**Bos taurus MT-ND4, NADH-ubiquinone oxidoreductase chain 4 [P03910]**

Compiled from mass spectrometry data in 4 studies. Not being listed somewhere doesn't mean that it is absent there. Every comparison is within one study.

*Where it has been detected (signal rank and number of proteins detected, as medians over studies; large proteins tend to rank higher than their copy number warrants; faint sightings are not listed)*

  sperm — no. 540 of 2500 (1 study)
  kidney — no. 2100 of 5200 (1 study)
  granulosa cells — no. 2400 of 4100 (1 study)

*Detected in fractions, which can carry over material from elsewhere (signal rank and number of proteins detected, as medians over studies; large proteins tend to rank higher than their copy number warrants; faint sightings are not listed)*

  heart, mitochondria — no. 420 of 3500 (1 study)